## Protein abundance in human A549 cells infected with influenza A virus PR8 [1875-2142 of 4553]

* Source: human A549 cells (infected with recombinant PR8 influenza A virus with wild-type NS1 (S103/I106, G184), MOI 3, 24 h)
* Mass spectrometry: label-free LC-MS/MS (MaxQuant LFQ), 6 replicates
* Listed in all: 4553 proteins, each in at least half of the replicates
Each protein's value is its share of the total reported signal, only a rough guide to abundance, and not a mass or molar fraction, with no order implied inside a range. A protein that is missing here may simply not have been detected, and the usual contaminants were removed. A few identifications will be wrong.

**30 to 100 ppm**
Gene,Protein
ABHD12,Lysophosphatidylserine lipase ABHD12
ABRACL,Costars family protein ABRACL
ACAD9,"Complex I assembly factor ACAD9, mitochondrial"
ACADSB,"Short/branched chain specific acyl-CoA dehydrogenase, mitochondrial"
ADNP,Activity-dependent neuroprotector homeobox protein
AIFM2,Ferroptosis suppressor protein 1
ANAPC1,Anaphase-promoting complex subunit 1
ANAPC7,Anaphase-promoting complex subunit 7
ANXA13,Annexin A13
AP3M1,AP-3 complex subunit mu-1
ARFIP1,Arfaptin-1
ARHGEF10,Rho guanine nucleotide exchange factor 10
ARL1,ADP-ribosylation factor-like protein 1
ARMT1,Damage-control phosphatase ARMT1
ARPC5L,Actin-related protein 2/3 complex subunit 5-like protein
ARPIN,Arpin
ATL2,Atlastin-2
ATXN2,Ataxin-2
B4GALT1,"Beta-1,4-galactosyltransferase 1"
BAG6,Large proline-rich protein BAG6
BAZ1A,Bromodomain adjacent to zinc finger domain protein 1A
BID,BH3-interacting domain death agonist
BTF3L4,Transcription factor BTF3 homolog 4
CAP2,Adenylyl cyclase-associated protein 2
CAVIN2,Caveolae-associated protein 2
CCN1,CCN family member 1
CEP170,Centrosomal protein of 170 kDa
CFAP20,Cilia- and flagella-associated protein 20
CIAO1,Probable cytosolic iron-sulfur protein assembly protein CIAO1
CKS1B,Cyclin-dependent kinases regulatory subunit 1
CLASP1,CLIP-associating protein 1
CLPB,Mitochondrial disaggregase
CLU,Clusterin
CMAS,N-acylneuraminate cytidylyltransferase
CNN2,Calponin-2
CPNE1,Copine-1
CRAT,Carnitine O-acetyltransferase
CSTF1,Cleavage stimulation factor subunit 1
CTBP2,C-terminal-binding protein 2
DAZAP1,DAZ-associated protein 1
DDB2,DNA damage-binding protein 2
DDX20,Probable ATP-dependent RNA helicase DDX20
DDX47,Probable ATP-dependent RNA helicase DDX47
DDX50,ATP-dependent RNA helicase DDX50
DDX56,Probable ATP-dependent RNA helicase DDX56
DENR,Density-regulated protein
DHRS4/DHRS4L2,Dehydrogenase/reductase SDR family member 4
DHRS7,Dehydrogenase/reductase SDR family member 7
DIDO1,Death-inducer obliterator 1
DIMT1,Dimethyladenosine transferase
DNAAF5,Dynein axonemal assembly factor 5
DNAJC13,DnaJ homolog subfamily C member 13
DNPEP,Aspartyl aminopeptidase
DNPH1,5-hydroxymethyl-dUMP N-hydrolase
DNTTIP2,Deoxynucleotidyltransferase terminal-interacting protein 2
DOCK7,Dedicator of cytokinesis protein 7
DPP9,Dipeptidyl peptidase 9
ECI2,Enoyl-CoA delta isomerase 2
EHD4,EH domain-containing protein 4
EIF2B2,Translation initiation factor eIF2B subunit beta
EIF4E2,Eukaryotic translation initiation factor 4E type 2
EMC7,Endoplasmic reticulum membrane protein complex subunit 7
ENOPH1,Enolase-phosphatase E1
ENY2,Transcription and mRNA export factor ENY2
EPS15L1,Epidermal growth factor receptor substrate 15-like 1
ERAP1,Endoplasmic reticulum aminopeptidase 1
ERMP1,Endoplasmic reticulum metallopeptidase 1
ESF1,ESF1 homolog
EXOC7,Exocyst complex component 7
EXOSC3,Exosome complex component RRP40
FAM162A,Protein FAM162A
FAM91A1,Protein FAM91A1
FAM98A,Protein FAM98A
FBXO22,F-box only protein 22
FHOD1,FH1/FH2 domain-containing protein 1
FKBP15,FK506-binding protein 15
FMNL1,Formin-like protein 1
FMR1,Fragile X messenger ribonucleoprotein 1
FOXK1,Forkhead box protein K1
GABARAP,Gamma-aminobutyric acid receptor-associated protein
GALE,UDP-glucose 4-epimerase
GALM,Galactose mutarotase
GBF1,Golgi-specific brefeldin A-resistance guanine nucleotide exchange factor 1
GGCT,Gamma-glutamylcyclotransferase
GGT1,Glutathione hydrolase 1 proenzyme
GIGYF2,GRB10-interacting GYF protein 2
GIPC1,PDZ domain-containing protein GIPC1
GIT1,ARF GTPase-activating protein GIT1
GLRX5,"Glutaredoxin-related protein 5, mitochondrial"
GNA13,Guanine nucleotide-binding protein subunit alpha-13
GNB1,Guanine nucleotide-binding protein G(I)/G(S)/G(T) subunit beta-1
GNL2,Nucleolar GTP-binding protein 2
GPHN,Gephyrin
GPKOW,G-patch domain and KOW motifs-containing protein
GPX2,Glutathione peroxidase 2
GSDME,Gasdermin-E
GSK3A,Glycogen synthase kinase-3 alpha
GTF3C1,General transcription factor 3C polypeptide 1
GTF3C5,General transcription factor 3C polypeptide 5
HBS1L,HBS1-like protein
HDDC2,5'-deoxynucleotidase HDDC2
HDDC3,"Guanosine-3',5'-bis(diphosphate) 3'-pyrophosphohydrolase MESH1"
HDHD5,Haloacid dehalogenase-like hydrolase domain-containing 5
HELLS,Lymphoid-specific helicase
HERC4,Probable E3 ubiquitin-protein ligase HERC4
HGD,"Homogentisate 1,2-dioxygenase"
HIP1,Huntingtin-interacting protein 1
HMGN2,Non-histone chromosomal protein HMG-17
ILVBL,2-hydroxyacyl-CoA lyase 2
IMP3,U3 small nucleolar ribonucleoprotein protein IMP3
IRGQ,Immunity-related GTPase family Q protein
ISG20,Interferon-stimulated gene 20 kDa protein
ITGB6,Integrin beta-6
JMJD6,Bifunctional arginine demethylase and lysyl-hydroxylase JMJD6
KDM3B,Lysine-specific demethylase 3B
KIFBP,KIF-binding protein
KNTC1,Kinetochore-associated protein 1
KRR1,KRR1 small subunit processome component homolog
LAMP2,Lysosome-associated membrane glycoprotein 2
LARP7,La-related protein 7
LAS1L,Ribosomal biogenesis protein LAS1L
LRRFIP2,Leucine-rich repeat flightless-interacting protein 2
LSM12,Protein LSM12
LSM3,U6 snRNA-associated Sm-like protein LSm3
LSM6,U6 snRNA-associated Sm-like protein LSm6
LSM8,U6 snRNA-associated Sm-like protein LSm8
LYAR,Cell growth-regulating nucleolar protein
LYPLAL1,Lysophospholipase-like protein 1
MAP2K2,Dual specificity mitogen-activated protein kinase kinase 2
MAP2K3,Dual specificity mitogen-activated protein kinase kinase 3
MAP4K4,Mitogen-activated protein kinase kinase kinase kinase 4
METTL16,RNA N(6)-adenosine-methyltransferase METTL16
MOV10,Helicase MOV-10
MRPL1,Large ribosomal subunit protein uL1m
MRPL21,Large ribosomal subunit protein bL21m
MRPL27,Large ribosomal subunit protein bL27m
MRPL4,Large ribosomal subunit protein uL4m
MRPL44,Large ribosomal subunit protein mL44
MRPL46,Large ribosomal subunit protein mL46
MRPL50,Large ribosomal subunit protein mL50
MRPS10,Small ribosomal subunit protein uS10m
MRPS18B,Small ribosomal subunit protein mS40
MRPS2,Small ribosomal subunit protein uS2m
MRPS30,Large ribosomal subunit protein mL65
MRPS6,Small ribosomal subunit protein bS6m
MRPS9,Small ribosomal subunit protein uS9m
MTX2,Metaxin-2
MYCBP,c-Myc-binding protein
NAE1,NEDD8-activating enzyme E1 regulatory subunit
NDUFC2,NADH dehydrogenase [ubiquinone] 1 subunit C2
NDUFS8,"NADH dehydrogenase [ubiquinone] iron-sulfur protein 8, mitochondrial"
NIF3L1,NIF3-like protein 1
NIPSNAP3A,Protein NipSnap homolog 3A
NLE1,Notchless protein homolog 1
NMI,N-myc-interactor
NOL11,Nucleolar protein 11
NOL6,Nucleolar protein 6
NOP53,Ribosome biogenesis protein NOP53
NOSIP,Nitric oxide synthase-interacting protein
NQO2,Ribosyldihydronicotinamide dehydrogenase [quinone]
NRAS,GTPase NRas
NTPCR,Cancer-related nucleoside-triphosphatase
NUDCD2,NudC domain-containing protein 2
NUDT1,Oxidized purine nucleoside triphosphate hydrolase
NUP35,Nucleoporin NUP35
NUP85,Nuclear pore complex protein Nup85
OGA,Protein O-GlcNAcase
OSGEP,tRNA N6-adenosine threonylcarbamoyltransferase
PACS1,Phosphofurin acidic cluster sorting protein 1
PAFAH1B2,Platelet-activating factor acetylhydrolase IB subunit alpha2
PAPOLA,Poly(A) polymerase alpha
PARD3,Partitioning defective 3 homolog
PEA15,Astrocytic phosphoprotein PEA-15
PELO,Protein pelota homolog
PIN4,Peptidyl-prolyl cis-trans isomerase NIMA-interacting 4
PLCB3,"1-phosphatidylinositol 4,5-bisphosphate phosphodiesterase beta-3"
PMPCB,Mitochondrial-processing peptidase subunit beta
POLD2,DNA polymerase delta subunit 2
POLE3,DNA polymerase epsilon subunit 3
POLR1C,DNA-directed RNA polymerases I and III subunit RPAC1
PPFIBP1,Liprin-beta-1
PPP1R14B,Protein phosphatase 1 regulatory subunit 14B
PPP6R3,Serine/threonine-protein phosphatase 6 regulatory subunit 3
PQBP1,Polyglutamine-binding protein 1
PRKAA1,5'-AMP-activated protein kinase catalytic subunit alpha-1
PRKACB,cAMP-dependent protein kinase catalytic subunit beta
PRKAG1,5'-AMP-activated protein kinase subunit gamma-1
PRKCA,Protein kinase C alpha type
PRP4K,Serine/threonine-protein kinase PRP4 homolog
PRRC1,Protein PRRC1
PURA,Transcriptional activator protein Pur-alpha
PVR,Poliovirus receptor
QKI,KH domain-containing RNA-binding protein QKI
RAB13,Ras-related protein Rab-13
RAB8A,Ras-related protein Rab-8A
RAP1GDS1,Rap1 GTPase-GDP dissociation stimulator 1
RBM10,RNA-binding protein 10
RBM17,Splicing factor 45
RDH13,Retinol dehydrogenase 13
RETSAT,"All-trans-retinol 13,14-reductase"
REXO2,"Oligoribonuclease, mitochondrial"
RHOG,Rho-related GTP-binding protein RhoG
RNF20,E3 ubiquitin-protein ligase BRE1A
RPA2,Replication protein A 32 kDa subunit
RRAS,Ras-related protein R-Ras
RRP1,Ribosomal RNA processing protein 1 homolog A
SEC24B,Protein transport protein Sec24B
SEC62,Translocation protein SEC62
SH3GLB2,Endophilin-B2
SH3PXD2B,SH3 and PX domain-containing protein 2B
SKIC3,Superkiller complex protein 3
SLC4A1AP,Kanadaptin
SMAD3,Mothers against decapentaplegic homolog 3
SMARCC1,SWI/SNF complex subunit SMARCC1
SMARCE1,SWI/SNF-related matrix-associated actin-dependent regulator of chromatin subfamily E member 1
SMG6,Telomerase-binding protein EST1A
SNRPF,Small nuclear ribonucleoprotein F
SPATS2L,SPATS2-like protein
SRSF5,Serine/arginine-rich splicing factor 5
SSR1,Translocon-associated protein subunit alpha
STAG2,Cohesin subunit SA-2
STMN2,Stathmin-2
STT3A,Dolichyl-diphosphooligosaccharide--protein glycosyltransferase subunit STT3A
STUB1,E3 ubiquitin-protein ligase CHIP
STX4,Syntaxin-4
STXBP2,Syntaxin-binding protein 2
SULT2B1,Sulfotransferase 2B1
TACO1,Translational activator of cytochrome c oxidase 1
TAOK1,Serine/threonine-protein kinase TAO1
TAX1BP3,Tax1-binding protein 3
TBL1XR1,F-box-like/WD repeat-containing protein TBL1XR1
TESC,Calcineurin B homologous protein 3
THOC5,THO complex subunit 5
TIMM10,Mitochondrial import inner membrane translocase subunit Tim10
TIMM9,Mitochondrial import inner membrane translocase subunit Tim9
TM9SF2,Transmembrane 9 superfamily member 2
TMA7,Translation machinery-associated protein 7
TMED7,Transmembrane emp24 domain-containing protein 7
TMEM109,Voltage-gated monoatomic cation channel TMEM109
TMX2,Thioredoxin-related transmembrane protein 2
TOMM5,Mitochondrial import receptor subunit TOM5 homolog
TRIM4,E3 ubiquitin-protein ligase TRIM4
TRIM47,E3 ubiquitin-protein ligase TRIM47
TRIP10,Cdc42-interacting protein 4
UBAP2,Ubiquitin-associated protein 2
UBE2C,Ubiquitin-conjugating enzyme E2 C
UBE2D3,Ubiquitin-conjugating enzyme E2 D3
UBE2H,Ubiquitin-conjugating enzyme E2 H
UBE2K,Ubiquitin-conjugating enzyme E2 K
UCHL3,Ubiquitin carboxyl-terminal hydrolase isozyme L3
UFC1,Ubiquitin-fold modifier-conjugating enzyme 1
UHRF2,E3 ubiquitin-protein ligase UHRF2
UNG,Uracil-DNA glycosylase
USP8,Ubiquitin carboxyl-terminal hydrolase 8
UTP3,Something about silencing protein 10
UTP6,U3 small nucleolar RNA-associated protein 6 homolog
VPS28,Vacuolar protein sorting-associated protein 28 homolog
VPS4A,Vacuolar protein sorting-associated protein 4A
WASHC4,WASH complex subunit 4
WASHC5,WASH complex subunit 5
WDR5,WD repeat-containing protein 5
XAB2,Pre-mRNA-splicing factor SYF1
XPOT,Exportin-T
YME1L1,ATP-dependent zinc metalloprotease YME1L1
ZC3H14,Zinc finger CCCH domain-containing protein 14
ZC3H4,Zinc finger CCCH domain-containing protein 4
ZNF638,Zinc finger protein 638
ZW10,Centromere/kinetochore protein zw10 homolog